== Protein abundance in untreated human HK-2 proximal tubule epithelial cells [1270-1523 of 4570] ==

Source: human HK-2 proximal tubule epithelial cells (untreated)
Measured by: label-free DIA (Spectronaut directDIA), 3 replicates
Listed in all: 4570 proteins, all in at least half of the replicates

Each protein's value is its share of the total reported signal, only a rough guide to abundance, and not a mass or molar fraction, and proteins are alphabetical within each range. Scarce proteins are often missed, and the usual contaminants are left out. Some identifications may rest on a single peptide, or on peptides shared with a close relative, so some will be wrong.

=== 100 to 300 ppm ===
ABLIM1 [O14639]
ACADVL [P49748]
ACSS2 [Q9NR19]
AFDN [P55196]
AGL [P35573]
ALKBH3 [Q96Q83]
ARFGAP1 [Q8N6T3]
ATP2B1 [P20020]
ATP6V1F [Q16864]
BABAM2 [Q9NXR7]
BBX [Q8WY36]
CARHSP1 [Q9Y2V2]
CARM1 [Q86X55]
CASP3 [P42574]
CCDC47 [Q96A33]
CHLSN [Q9BRJ6]
CHMP1A [Q9HD42]
CLINT1 [Q14677]
CNOT2 [Q9NZN8]
CTBP2 [P56545]
CTSB [P07858]
CTTNBP2NL [Q9P2B4]
CWC15 [Q9P013]
DDX42 [Q86XP3]
DLD [P09622]
DLG1 [Q12959]
DNMT1 [P26358]
DYNC1LI1 [Q9Y6G9]
FAM136A [Q96C01]
FXR2 [P51116]
GBA1 [P04062]
GIPC1 [O14908]
GNG12 [Q9UBI6]
GNG5 [P63218]
GPS1 [Q13098]
GSTO1 [P78417]
GTF2E1 [P29083]
GUK1 [Q16774]
HARS1 [P12081]
HP1BP3 [Q5SSJ5]
HUWE1 [Q7Z6Z7]
IDE [P14735]
JUP [P14923]
KGD4 [P82909]
LAMTOR4 [Q0VGL1]
LMNB2 [Q03252]
MANF [P55145]
MRPL43 [Q8N983]
MSRB3 [Q8IXL7]
MTCH1 [Q9NZJ7]
NAA50 [Q9GZZ1]
NDUFA13 [Q9P0J0]
NDUFV1 [P49821]
NELFE [P18615]
NFIB [O00712]
NFKB1 [P19838]
NUDCD2 [Q8WVJ2]
NUDT5 [Q9UKK9]
PATL1 [Q86TB9]
PCNP [Q8WW12]
PFKP [Q01813]
PHF5A [Q7RTV0]
PMPCA [Q10713]
POF1B [Q8WVV4]
PPA1 [Q15181]
PPAT [Q06203]
PPP5C [P53041]
PRPF31 [Q8WWY3]
PSMB3 [P49720]
PSMD8 [P48556]
PSME1 [Q06323]
PTBP3 [O95758]
PYCR1 [P32322]
RAB21 [Q9UL25]
RAB5B [P61020]
RAB5C [P51148]
RAE1 [P78406]
RAP1GDS1 [P52306]
RBM10 [P98175]
RO60 [P10155]
RTF1 [Q92541]
SBDS [Q9Y3A5]
SCFD1 [Q8WVM8]
SEC24C [P53992]
SEC61A1 [P61619]
SEC61G [P60059]
SEPHS1 [P49903]
SLC25A1 [P53007]
SMARCB1 [Q12824]
SMC3 [Q9UQE7]
SMC4 [Q9NTJ3]
SMG9 [Q9H0W8]
SNRPA [P09012]
SOD2 [P04179]
STRN3 [Q13033]
STX17 [P56962]
STXBP1 [P61764]
STXBP2 [Q15833]
SUPT5H [O00267]
TGM2 [P21980]
THOC3 [Q96J01]
THTPA [Q9BU02]
THUMPD3 [Q9BV44]
TJP1 [Q07157]
TOP2A [P11388]
TRA2A [Q13595]
TSPAN13/TSPAN31 [O95857]
VMA22 [Q96NT0]
VPS4A [Q9UN37]

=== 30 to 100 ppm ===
ABCD3 [P28288]
ACAA1 [P09110]
ACAA2 [P42765]
ACOT9 [Q9Y305]
ADD3 [Q9UEY8]
AKT1S1 [Q96B36]
AMPD2 [Q01433]
AP1M1 [Q9BXS5]
AP1S2 [P56377]
AQR [O60306]
ARFGEF1 [Q9Y6D6]
ARHGAP1 [Q07960]
ARL2 [P36404]
ARL8B [Q9NVJ2]
ARPIN [Q7Z6K5]
ARPP19 [P56211]
BCAS2 [O75934]
BDH1 [Q02338]
BEND3 [Q5T5X7]
BLVRA [P53004]
BRD4 [O60885]
CAPG [P40121]
CD2AP [Q9Y5K6]
CFDP1 [Q9UEE9]
CLUH [O75153]
CNDP2 [Q96KP4]
COPG2 [Q9UBF2]
COPS8 [Q99627]
CSTF1 [Q05048]
DBT [P11182]
DCTN5 [Q9BTE1]
DDX23 [Q9BUQ8]
DDX27 [Q96GQ7]
EIF5B [O60841]
EML2 [O95834]
EPB41L2 [O43491]
ESYT1 [Q9BSJ8]
FIP1L1 [Q6UN15]
FKBP8 [Q14318]
GFPT1 [Q06210]
GIT1 [Q9Y2X7]
GLB1 [P16278]
GLMN [Q92990]
GSDMA [Q96QA5]
GSTA5 [Q7RTV2]
GYG1 [P46976]
HADH [Q16836]
HMOX2 [P30519]
HSD17B8 [Q92506]
HSP90B2P [Q58FF3]
ISCA2 [Q86U28]
LDHB [P07195]
LGMN [Q99538]
LLGL1 [Q15334]
LSM2 [Q9Y333]
MAP2K1 [Q02750]
MAPRE3 [Q9UPY8]
ME2 [P23368]
METAP2 [P50579]
MRPL39 [Q9NYK5]
MRPS22 [P82650]
MSH2 [P43246]
MTHFD1L [Q6UB35]
MYH11 [P35749]
NAA15 [Q9BXJ9]
NACA [E9PAV3]
NAMPT [P43490]
NCAPD2 [Q15021]
NDUFB4 [O95168]
NHERF1 [O14745]
NIT2 [Q9NQR4]
NTMT1 [Q9BV86]
NUMA1 [Q14980]
NUP214 [P35658]
OGA [O60502]
OGT [O15294]
PALM2AKAP2 [Q9Y2D5]
PGLS [O95336]
PGP [A6NDG6]
PHF10 [Q8WUB8]
PIP4K2C [Q8TBX8]
PLCH1 [Q4KWH8]
PLXNB2 [O15031]
POLR2D [O15514]
PRPF40A [O75400]
PRPF6 [O94906]
PRPSAP1 [Q14558]
PRPSAP2 [O60256]
PRRC2C [Q9Y520]
PTBP2 [Q9UKA9]
PTPN23 [Q9H3S7]
PUM1 [Q14671]
PXK [Q7Z7A4]
RAB14 [P61106]
RAB3GAP1 [Q15042]
RAB3GAP2 [Q9H2M9]
RAB6B [Q9NRW1]
RABIF [P47224]
RAD23B [P54727]
RANBP9 [Q96S59]
RASSF2 [P50749]
RBL2 [Q08999]
RBM25 [P49756]
RBMS1 [P29558]
RBPMS [Q93062]
RHOC [P08134]
RNF2 [Q99496]
RPS6KA3 [P51812]
RRP9 [O43818]
RSU1 [Q15404]
SCRIB [Q14160]
SEC13 [P55735]
SF3B6 [Q9Y3B4]
SMCHD1 [A6NHR9]
SMNDC1 [O75940]
SNRPC [P09234]
SRP14 [P37108]
SRPK2 [P78362]
SRPRB [Q9Y5M8]
STAM [Q92783]
STX7 [O15400]
SUCLA2 [Q9P2R7]
SURF4 [O15260]
TAF9 [Q16594]
TJP2 [Q9UDY2]
TKFC [Q3LXA3]
TMEM63A [O94886]
TOMM5 [Q8N4H5]
TP53BP1 [Q12888]
TRAPPC3 [O43617]
TUBA1C [Q9BQE3]
UBA3 [Q8TBC4]
UBL7 [Q96S82]
UBR4 [Q5T4S7]
UGDH [O60701]
UQCRQ [O14949]
USP7 [Q93009]
VPS36 [Q86VN1]
VPS72 [Q15906]
WDR43 [Q15061]
WFDC12 [Q8WWY7]
XAB2 [Q9HCS7]
XRCC1 [P18887]
YTHDF3 [Q7Z739]
ZFAND2B [Q8WV99]